Title: Mus musculus Acyl-CoA dehydrogenase family member 10 (Acad10) [Q8K370]

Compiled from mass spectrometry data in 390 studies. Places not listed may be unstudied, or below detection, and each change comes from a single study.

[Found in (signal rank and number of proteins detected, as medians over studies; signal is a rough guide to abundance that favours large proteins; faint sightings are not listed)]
  left ventricle: no. 240 of 4600 (5 studies, 200 to 1500)
  brown adipose tissue: no. 270 of 3800 (12 studies, middle half 240 to 380)
  type II pneumocytes: no. 210 of 1600 (1 study)
  kidney: no. 360 of 4600 (27 studies, middle half 300 to 510)
  adipose tissue: no. 440 of 6500 (1 study)
  cardiomyocytes: no. 360 of 3700 (2 studies, 240 to 470)
  heart: no. 360 of 3400 (27 studies, middle half 270 to 1000)
  heart left ventricle: no. 350 of 2200 (5 studies, 210 to 1500)
  mini-oocytes: no. 630 of 6000 (1 study)
  muscle: no. 490 of 3500 (1 study)
  soleus muscle: no. 690 of 4500 (4 studies, 370 to 1200)
  gastrocnemius muscle: no. 520 of 2300 (4 studies, 360 to 1200)
  gonadal adipose tissue: no. 950 of 6400 (1 study)
  quadriceps muscle: no. 600 of 2500 (2 studies, 580 to 620)
  sperm: no. 800 of 4200 (3 studies, 620 to 850)
  astrocytes: no. 1000 of 6800 (2 studies, 930 to 1100)
  liver: no. 850 of 4800 (91 studies, middle half 630 to 1100)
  fetal liver HSPCs: no. 780 of 3800 (1 study)
  bone marrow-derived dendritic cells: no. 670 of 2600 (1 study)
  late 2-cell embryo: no. 960 of 5200 (2 studies, 900 to 1000)
  skeletal muscle: no. 790 of 3500 (8 studies, middle half 720 to 1100)
  bone marrow-derived dendritic cells (Mus musculus with Murine coronavirus): no. 690 of 2600 (1 study)
  subcutaneous white adipose tissue: no. 1100 of 6100 (3 studies, 1000 to 1500)
  kidney glomerulus: no. 1300 of 8800 (1 study)
  hepatocytes: no. 880 of 3900 (5 studies, 460 to 1700)
  right ventricle: no. 980 of 4900 (2 studies, 210 to 1800)
  gonadal white adipocytes: no. 1300 of 7600 (1 study)
  kidney tubules: no. 1100 of 6100 (2 studies, 960 to 1300)
  MII oocytes: no. 1100 of 5200 (3 studies, 1000 to 1400)
  late 1-cell embryo: no. 1100 of 5200 (2 studies, 1000 to 1200)
  stomach: no. 1400 of 7700 (3 studies, 1200 to 3600)
  kidney cortex: no. 650 of 1700 (2 studies, 340 to 960)
  diaphragm: no. 1200 of 6100 (1 study)
  alveolar type 2 cells: no. 1000 of 3700 (1 study)
  right atrium: no. 1200 of 5500 (2 studies, 180 to 2300)
  4-cell embryo: no. 1000 of 3600 (2 studies, 900 to 1100)
  morula: no. 1100 of 4300 (2 studies, 980 to 1300)
  pancreas: no. 1500 of 7400 (2 studies, 240 to 2700)
  lacrimal gland: no. 660 of 1500 (1 study)
  subcutaneous adipose tissue: no. 1400 of 6200 (2 studies, 1300 to 1400)
  gastric epithelial cells: no. 1200 of 4400 (1 study)
  glomerulus: no. 1200 of 4200 (5 studies, 450 to 2800)
  muscle-tendon junction: no. 1100 of 3400 (1 study)
  8-cell embryo: no. 1100 of 3900 (2 studies, 920 to 1300)
  large intestine: no. 1600 of 7300 (1 study)
  intestinal epithelial cells: no. 1600 of 7300 (1 study)
  tendon: no. 1100 of 3600 (1 study)
  left atrium: no. 1400 of 5300 (2 studies, 190 to 2600)
  lung: no. 1500 of 6300 (15 studies, middle half 1100 to 2000)
  ovary: no. 1600 of 6900 (2 studies, 1200 to 2100)
  visceral adipose tissue: no. 1600 of 6300 (2 studies, 1400 to 1800)
  epididymal white adipose tissue: no. 1500 of 5500 (4 studies, 1000 to 3800)
  tibialis anterior muscle: no. 890 of 1900 (2 studies, 870 to 920)
  trachea: no. 740 of 1300 (1 study)
  Y1 cells: no. 1200 of 3400 (1 study)
  pancreatic islets: no. 1600 of 5900 (5 studies, 610 to 4100)
  colon epithelial cells: no. 1600 of 5800 (4 studies, 1100 to 2100)
  colon epithelium (Mus musculus with Citrobacter rodentium): no. 1700 of 6300 (1 study)
  full-grown oocytes: no. 1300 of 3800 (2 studies, 870 to 1800)
  brain endothelial cells: no. 1500 of 5200 (2 studies, 1100 to 2000)
  aorta: no. 1400 of 4200 (2 studies)
  oocytes: no. 1300 of 3600 (5 studies, 580 to 1800)
  spermatogonia: no. 1700 of 5900 (2 studies, 1700 to 1800)
  primary hepatocytes: no. 1600 of 4900 (2 studies, 1500 to 1700)
  EpH4 cells: no. 1000 of 1800 (1 study)
  aortic root: no. 1200 of 2400 (1 study)
  jejunum: no. 2100 of 7600 (2 studies, 580 to 3700)
  submandibular gland: no. 1500 of 3900 (1 study)
  renal proximal tubule cells: no. 1100 of 2000 (1 study)
  monocytic MDSCs: no. 1100 of 1900 (1 study)
  blastocyst: no. 1700 of 4400 (3 studies, 1100 to 2100)
  proximal colon: no. 2000 of 5900 (1 study)
  lung fibroblasts: no. 2200 of 7100 (1 study)
  forebrain: no. 2300 of 7600 (1 study)
  distal colon: no. 2000 of 6000 (1 study)
  fibroblasts: no. 2300 of 7900 (1 study)
  mesangial cells: no. 1600 of 3500 (1 study)
  cortex: no. 2200 of 6700 (1 study)
  lung tumor: no. 2000 of 5500 (1 study)
  2-cell embryo: no. 1300 of 2200 (1 study)
  glomerular endothelial cells: no. 1800 of 4000 (1 study)
  sublingual gland: no. 1700 of 3900 (1 study)
  sciatic nerve: no. 2300 of 6700 (4 studies, 580 to 3100)
  1-cell embryo: no. 1400 of 2500 (1 study)
  CD8+ T cells: no. 2500 of 7000 (4 studies, 2000 to 3600)
  bone marrow-derived macrophages: no. 1700 of 3500 (4 studies, 540 to 3000)
  oocytes and preimplantation embryos: no. 1500 of 2600 (1 study)
  spermatocytes: no. 2500 of 7000 (1 study)
  reprogrammed hepatocytes: no. 1900 of 3800 (1 study)
  bEnd.3 cells: no. 2200 of 5300 (2 studies, 2100 to 2400)
  spinal cord stem cell cultures: no. 2100 of 4900 (1 study)
  glomeruli: no. 3000 of 9700 (1 study)
  intestinal crypts: no. 2000 of 4100 (1 study)
  immortalized bone marrow-derived macrophages: no. 1800 of 3500 (3 studies, 880 to 3300)
  mIMCD3 cells: no. 2300 of 5400 (1 study)
  naive CD4+ T cells: no. 2100 of 4500 (1 study)
  small intestine epithelium: no. 2300 of 4900 (1 study)
  cerebellum: no. 2600 of 6300 (2 studies, 1500 to 3600)
  mast cells: no. 2600 of 6600 (1 study)
  retina: no. 2500 of 6100 (3 studies, 2400 to 3800)
  CD4+ T cells: no. 2800 of 7200 (4 studies, 860 to 3300)
  spleen: no. 3000 of 8200 (6 studies, 1900 to 5400)
  N9 microglia: no. 2700 of 6300 (1 study)
  round spermatids: no. 2800 of 7000 (1 study)
  marginal zone B cells: no. 2400 of 4900 (1 study)
  splenic marginal zone B cells: no. 2400 of 4900 (1 study)
  peritoneal macrophages: no. 2800 of 6800 (1 study)
  ileum: no. 2700 of 6100 (1 study)
  intestine: no. 3100 of 7600 (3 studies, 2900 to 3900)
  paw skin: no. 2900 of 6900 (2 studies, 1000 to 4900)
  MH22a cells: no. 2800 of 6300 (1 study)
  small intestine: no. 2800 of 6000 (2 studies)
  Paneth cells (Mus musculus with Salmonella enterica): no. 2400 of 4600 (1 study)
  microglia: no. 2900 of 6500 (6 studies, 1200 to 4500)
  splenic red pulp macrophages: no. 2900 of 6400 (1 study)
  embryonic stem cells: no. 3100 of 7200 (4 studies, 2400 to 4200)
  cecum: no. 2400 of 4200 (1 study)
  B cells: no. 3000 of 6800 (2 studies, 2700 to 3300)
  spleen B cells: no. 2800 of 5900 (2 studies, 2600 to 3100)
  MIN6 cells: no. 3400 of 8300 (1 study)
  neural retina: no. 2900 of 6200 (2 studies, 2700 to 3200)
  dorsal root ganglion: no. 3300 of 7900 (3 studies, 2200 to 3900)
  Paneth cells: no. 2500 of 4600 (1 study)
  midbrain: no. 2700 of 5100 (1 study)
  spinal cord: no. 2800 of 5400 (2 studies, 2200 to 3400)
  osteoclasts: no. 2300 of 3500 (1 study)
  T cells: no. 3000 of 6100 (1 study)
  testis: no. 3500 of 7800 (4 studies, 1200 to 4300)
  blood basophils: no. 2400 of 3700 (1 study)
  neural stem cells: no. 2500 of 4000 (1 study)
  hepatoma cells: no. 3700 of 8600 (1 study)
  lung neutrophils: no. 2500 of 3800 (1 study)
  GT1-7 cells: no. 2700 of 4200 (1 study)
  Hoxb8-derived macrophages: no. 2700 of 4300 (1 study)
  circle of Willis: no. 2600 of 4000 (1 study)
  IMG microglial cells: no. 3700 of 7700 (2 studies, 3100 to 4400)
  activated B cells: no. 3700 of 7800 (2 studies, 2800 to 4700)
  LM3 cells: no. 3200 of 5800 (1 study)
  NSC-34 cells: no. 3400 of 6300 (1 study)
  bone marrow: no. 3800 of 7600 (2 studies, 3000 to 4600)
  Neuro-2a cells: no. 3700 of 7200 (2 studies, 3000 to 4500)
  Th17 cells: no. 3500 of 6000 (1 study)
  J774A.1 cells: no. 3500 of 5900 (1 study)
  podocytes: no. 3300 of 5500 (2 studies, 1900 to 4700)
  activated CD4+ T cells: no. 3200 of 4800 (1 study)
  peritoneal mast cells: no. 3100 of 4700 (1 study)
  RAW264.7 cells: no. 3500 of 5700 (2 studies, 2900 to 4000)
  preosteoclasts: no. 3500 of 5600 (1 study)
  spinal cord macrophages: no. 4300 of 8400 (1 study)
  liver-recruited macrophages: no. 3200 of 4600 (1 study)
  cortical astrocytes: no. 3800 of 6500 (1 study)
  colon: no. 4300 of 8200 (4 studies, 2700 to 5000)
  B16-F10 cells: no. 4100 of 7400 (1 study)
  cancer-associated fibroblasts: no. 3500 of 5500 (1 study)
  brain: no. 4000 of 6700 (12 studies, middle half 3100 to 4600)
  cultured microglia: no. 4200 of 7000 (1 study)
  pelvis: no. 4000 of 6100 (1 study)
  AML cells: no. 3800 of 5600 (1 study)
  hippocampal neurons: no. 4400 of 7300 (2 studies, 4300 to 4500)
  striatum: no. 4400 of 7000 (2 studies, 3300 to 5600)
  forearm bone: no. 4400 of 6400 (1 study)
  cortical neurons: no. 5600 of 8600 (1 study)
  embryonic fibroblasts: no. 5400 of 7900 (2 studies, 4700 to 6100)
  blood progenitor cells: no. 5600 of 8300 (1 study)
  mammary xenograft tumor (Homo sapiens with Mus musculus): no. 5600 of 8100 (1 study)
  thoracic aorta: no. 5500 of 7900 (1 study)
  BV-2 cells: no. 5600 of 8100 (1 study)

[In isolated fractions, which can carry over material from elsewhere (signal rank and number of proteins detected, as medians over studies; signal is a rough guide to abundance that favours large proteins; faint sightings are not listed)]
  kidney, extracted fraction: no. 200 of 2300 (1 study)
  kidney, mitochondria: no. 170 of 1100 (2 studies, 140 to 200)
  brown adipose tissue, mitochondria: no. 180 of 1100 (6 studies, 59 to 280)
  primary hepatocytes, insoluble fraction: no. 260 of 2200 (1 study)
  heart, mitochondria: no. 170 of 850 (6 studies, 160 to 280)
  heart, membranes: no. 440 of 4900 (1 study)
  skeletal muscle, mitochondria: no. 210 of 1000 (1 study)
  liver, cytoplasm: no. 550 of 6600 (1 study)
  kidney tubular epithelial cells, mitochondria: no. 290 of 1400 (1 study)
  heart, decellularized extracellular matrix: no. 410 of 2600 (1 study)
  liver, mitochondria: no. 340 of 1600 (7 studies, 160 to 580)
  brown adipocytes, mitochondria: no. 490 of 3200 (1 study)
  kidney, nuclear extract: no. 1000 of 7200 (1 study)
  liver, membranes: no. 710 of 3500 (1 study)
  gonadal white adipocytes, culture medium: no. 1400 of 6900 (1 study)
  liver, nuclear extract: no. 1300 of 6500 (1 study)
  retina, membranes: no. 1200 of 4200 (1 study)
  mesothelial cells, membranes: no. 1500 of 6000 (1 study)
  bone marrow, membranes: no. 2000 of 8900 (1 study)
  small intestinal epithelial cells, membranes: no. 1700 of 6400 (1 study)

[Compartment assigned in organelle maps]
  mitochondrion: liver, E14TG2a cells

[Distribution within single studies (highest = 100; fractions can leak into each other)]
  liver mitochondria 100, kidney mitochondria 45, brown adipose tissue mitochondria 18, heart mitochondria 9
  kidney 100, heart 68, spleen 59, cerebellum 57, down to lung 34
  kidney 100, liver 77, brain 19
  kidney 100, lung 5, spleen 1, thymus 1
  kidney 100, liver 51, brain 17
  heart 100, kidney 22, skeletal muscle 11, gonadal adipose tissue 10, down to brain 2
  sciatic nerve 100, paw skin 49, dorsal root ganglion 10, dorsal spinal cord 9
  fractions of 4T1 cells: motile vesicles 100, blebbisomes 85, 2800 g pellet 82, large extracellular vesicles 42, down to small extracellular vesicles 19

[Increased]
  rapamycin vs no rapamycin, both with anti-IgM + anti-CD40 + IL-4 [primary B cells from mouse lymph nodes, activated in culture]: 2.6-fold (n=3)
  MYCi361 vs untreated, both activated [primary B cells from mouse lymph nodes]: 1.6-fold (n=3)
  quizartinib (24 h) vs untreated [mouse Ba/F3 cells expressing FLT3-ITD with the insertion in the juxtamembrane domain]: 2.7-fold (n=4)
  quizartinib (24 h) vs untreated [mouse Ba/F3 cells expressing FLT3-ITD with the insertion in the tyrosine kinase domain]: 2.2-fold (n=4)
  CPT1 inhibitor vs none, both under mTOR inhibitor for 5 days [single pre-implantation mouse embryos]: 1.9-fold (n=4)
  4 weeks vs 1 week of age [brain of C57BL/6J mice]: 2.7-fold (n=9)
  Acly shRNA knockdown vs control [mouse C3H10T1/2 cells]: 2.2-fold (n=3)
  72 h of epiblast-like cell induction vs untreated [mouse embryonic stem cells (E14TG2a) differentiated towards epiblast-like cells]: 3.6-fold (n=4)
  Ctu1 knockout vs control, both with 50 nM rapamycin [mouse EPP2 pancreatic cancer cells with doxycycline-induced Cas9]: 2.1-fold (n=5)
  Elp3 knockout vs control, both with 50 nM rapamycin [mouse EPP2 pancreatic cancer cells with doxycycline-induced Cas9]: 2-fold (n=5)
  50 nM rapamycin (40 h) vs DMSO in Ctu1 knockout cells [mouse EPP2 pancreatic cancer cells with doxycycline-induced Cas9]: 2.5-fold (n=5)
  50 nM rapamycin (40 h) vs DMSO in Elp3 knockout cells [mouse EPP2 pancreatic cancer cells with doxycycline-induced Cas9]: 2.3-fold (n=5)
  COX10 knockout vs wild type [gastrocnemius muscle of adult male mice]: 1.5-fold (n=3)
  differentiated enterocyte-like state (Wnt inhibition with IWP-2) vs crypt-like state (Wnt stimulation with CHIR99021) [mini-gut organoids grown from mouse Lgr5+ intestinal stem cells in Matrigel]: 2.8-fold (n=3)
  differentiated (Wnt inhibition, IWP-2) vs crypt-like (Wnt stimulation, CHIR99021) [mini-gut organoids grown in Matrigel from mouse Lgr5+ intestinal stem cells]: 2.8-fold (n=3)
  4 weeks vs 1 week of age [kidney of C57BL/6J mice]: 3.3-fold (n=10)
  IMT vs vehicle, both on a chow diet [ultrapure mitochondria isolated from liver of adult male C57BL/6N mice on a chow diet]: 1.6-fold (n=3)
  high-fat diet vs regular chow diet, 6 months [liver of Ldlr-deficient mice]: 1.5-fold (n=6)
  liver-specific Lonp1 knockout vs wild type [liver of mice]: 1.6-fold (n=3)
  24 h 2D culture of primary hepatocytes vs whole liver [primary hepatocytes isolated from liver of adult male C57BL/6NTac mice and 2D-cultured vs liver of adult male C57BL/6NTac mice]: 2.1-fold (n=8)
  4 weeks vs 1 week of age [spleen of C57BL/6J mice]: 1.6-fold (n=10)
  PolgA mtDNA mutator vs wild type, both sedentary [striatum of 30-week-old male mice]: 1.6-fold (n=4)
  cold (5 °C) vs thermoneutral (30 °C), 3 weeks [subcutaneous white adipose tissue of male C57BL/6J mice]: 2-fold (n=5)

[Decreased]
  LPS + IL-4 stimulation vs naive [primary B cells from mouse lymph nodes, activated in culture]: 3.2-fold (n=3)
  LPS and IL-4 (24 h) vs naive [CD19+ B cells sorted from lymph nodes of adult C57BL/6 mice]: 2-fold (n=3)
  anti-IgM (40 h) vs naive [B cells purified from lymph nodes of adult C57BL/6 mice]: 3.6-fold (n=3)
  anti-IgM + anti-CD40 (40 h) vs naive [B cells purified from lymph nodes of adult C57BL/6 mice]: 3.4-fold (n=3)
  anti-IgM + anti-CD40 + IL-4 (40 h) vs naive [B cells purified from lymph nodes of adult C57BL/6 mice]: 3.9-fold (n=3)
  Compound 27 Elovl1 inhibitor (7 days) vs vehicle [membrane fraction of bone marrow cells from INR leukemic mice co-cultured with bone marrow endothelial cells]: 1.6-fold (n=3)
  cold (6 °C) for 7 days vs thermoneutrality (30 °C) [crude mitochondrial fraction from brown adipose tissue of adult mice]: 2-fold (n=3)
  FOXK1 overexpression vs empty vector, both activated with CD3/CD28 for 24 h [primary CD4+ T cells from mice transduced with a Foxk1 vector vs primary CD4+ T cells from mice transduced with an empty vector]: 1.6-fold (n=4)
  CD3/CD28 stimulation for 48 h vs not stimulated, Foxk1 knockout [CD8+ T cells from wild-type mice]: 2.6-fold (n=4)
  wild-type C. rodentium-attached cells (6 dpi) vs uninfected [EpCAM+ colonic epithelial cells sorted from distal colon of C57BL/6 mice]: 2.7-fold (n=3)
  CRM12 C. rodentium-attached cells (6 dpi) vs uninfected [EpCAM+ colonic epithelial cells sorted from distal colon of C57BL/6 mice]: 2-fold (n=3)
  Usp30 knockout vs wild type, IL-2 maintained [in vitro activated cytotoxic T lymphocytes from mouse, maintained in IL-2]: 4.4-fold (n=4)
  Usp30 knockout vs wild type, both restimulated with anti-CD3 for 4.5 h [in vitro activated cytotoxic T lymphocytes from mouse, maintained in IL-2]: 2.5-fold (n=4)
  Usp30 knockout vs wild type, both restimulated with anti-CD3 for 4.5 h plus cycloheximide [in vitro activated cytotoxic T lymphocytes from mouse, maintained in IL-2]: 3-fold (n=4)
  Hpb infection (day 14) vs naive, in mast cell ST2 cKO mice [duodenum of adult MCPT5Cre x ST2f/f mast cell ST2 conditional knockout mice]: 1.6-fold (n=4)
  8 weeks high-fat diet vs 8 weeks regular chow [epididymal visceral white adipose tissue of mice]: 3.1-fold (n=5)
  4 weeks high-fat diet then 4 weeks chow vs 8 weeks regular chow [epididymal visceral white adipose tissue of mice]: 4.8-fold (n=5)
  48 h vs 0 h [mouse embryonic stem cell-derived gastruloids]: 1.9-fold (n=3)
  Bud23 knockout (Mck-Cre) vs Cre-negative littermate control [hearts of 26-day-old Bud23 fl/fl mice]: 1.8-fold (n=3)
  Ssbp1 knockout vs control [ultrapure mitochondria isolated from hearts of 17-week-old mice]: 1.7-fold (n=5)
  heterozygous Chchd10 mutant knock-in vs wild type [heart tissue of mice]: 2.2-fold (n=4)
  cardiac-specific Cox10 knockout vs wild type [heart of young mice]: 1.5-fold (n=5)
  LPS (24 h) vs untreated, in wild type cells [immortalized adult-derived mouse microglial (IMG) cells]: 1.5-fold (n=3)
  LPS (24 h) vs untreated, in Kdm5b knockout cells [immortalized adult-derived mouse microglial (IMG) cells]: 1.5-fold (n=3)
  LPS (24 h) vs untreated [immortalized mouse macrophages (wild type)]: 2.7-fold (n=3)
  wild-type Citrobacter rodentium infection vs uninfected [intestinal epithelial cells isolated from the colon of mice]: 1.8-fold (n=2)
  unilateral ureteral obstruction vs sham operation [kidney of adult mice]: 9-fold (n=5)
  Slc6a6 (TauT) knockout vs wild type [Lin-negative leukemia stem cells sorted from spleens of leukemic mice]: 1.7-fold (n=5)
  DEN-induced tumor vs nontumor tissue of DEN-treated mice [mitochondria isolated from liver of adult C3H/HeJ mice]: 1.8-fold (n=9)
  Apc/Smad4 intestinal cancer cachexia vs wild-type littermates, males [liver of C57BL/6N-background mice]: 1.3-fold (n=2)
  SEKI melanoma xenograft cachexia vs tumour-free controls, females [liver of BALB/c nude mice]: 1.6-fold (n=2)
  SEKI melanoma xenograft cachexia vs tumour-free controls, males [liver of BALB/c nude mice]: 1.5-fold (n=2)
  CCl4 vs olive oil control [liver of male C57BL/6 mice]: 1.5-fold (n=3)
  hepatocyte Tsc1 knockout with RagA GTP vs wild type [livers of adult female mice after 24 h fasting]: 1.7-fold (n=4)
  C26 tumour-bearing cachexia vs PBS control, both vehicle-treated [liver of adult male CD2F1 mice]: 1.6-fold (n=4)
  IL-4 and IL-33 vs untreated [cultured primary mouse mast cells]: 2.1-fold (n=4)
  IgE, IL-4 and IL-33 vs untreated [cultured primary mouse mast cells]: 2.3-fold (n=4)
  Pkp2 conditional knockout vs control [right ventricle of mice]: 1.7-fold (n=5)
  high-fat diet vs control diet [visceral white adipose tissue of adult male C57BL/6 mice]: 1.7-fold (n=6)

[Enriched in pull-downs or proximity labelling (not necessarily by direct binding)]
  Tfam-FLAG vs wild-type anti-FLAG pull-down, high-salt buffer [anti-FLAG pull-downs from crude mitochondria of heart of 13-week-old mice]: quantified only in FLAG high salt (n=4)
  BMAL1 pull-down vs IgG control, with benzonase [benzonase-treated chromatin immunoprecipitates from formaldehyde-crosslinked liver of C57BL/6N mice]: 2.7-fold (n=4)
  SSBP1 antibody vs PABPC1 antibody [antibody-guided proximity-labeling pull-downs from mouse RAW264.7 macrophage cells]: 4.6-fold (n=3)

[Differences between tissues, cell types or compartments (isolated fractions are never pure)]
  MoVes vs small EVs [extracellular vesicles from mouse 4T1 breast cancer cells]: 5.7-fold higher (n=3)
  MoVes vs large EVs [extracellular vesicles from mouse 4T1 breast cancer cells]: 2-fold higher (n=3)
  abscess interface vs cortex, 10 days post infection [Mus musculus]: quantified only in Cortex 10 dpi (n=2)
  heart vs brown adipose tissue [Mus musculus mitochondria]: 1.7-fold lower (n=5)
  heart vs skeletal muscle [Mus musculus]: 1.4-fold higher (n=4)
  kidney vs liver [Mus musculus mitochondria]: 2.2-fold lower (n=5)
  kidney vs brain [Mus musculus]: 5.1-fold higher (n=2)
  kidney vs brain [Mus musculus]: 5.9-fold higher (n=2)
  kidney vs liver, ZT4 [Mus musculus nuclear extract]: 1.6-fold higher (n=3)
  kidney vs liver, ZT7 [Mus musculus nuclear extract]: 2.5-fold higher (n=3)
  kidney vs liver, ZT10 [Mus musculus nuclear extract]: 2.2-fold higher (n=3)
  abscess vs cortex, 4 days post infection [Mus musculus]: 3.4-fold lower (n=3)
  abscess vs cortex, 10 days post infection [Mus musculus]: quantified only in Cortex 10 dpi (n=2)
  left atrium vs left ventricle [heart tissue of mice]: 1.8-fold lower (n=3)
  liver vs heart [Mus musculus mitochondria]: 10-fold higher (n=5)
  liver vs kidney [Mus musculus]: 2.2-fold lower (n=4)
  liver vs brain [Mus musculus]: 3.9-fold higher (n=2)
  liver vs brain [Mus musculus]: 3.1-fold higher (n=2)
  lung vs kidney [Mus musculus]: 24-fold lower (n=3)
  lung vs liver, ZT7 [Mus musculus nuclear extract]: 2.3-fold lower (n=3)
  lung vs liver, ZT10 [Mus musculus nuclear extract]: 5-fold lower (n=3)
  telencephalon vs cerebellum [Mus musculus]: 1.3-fold lower (n=4)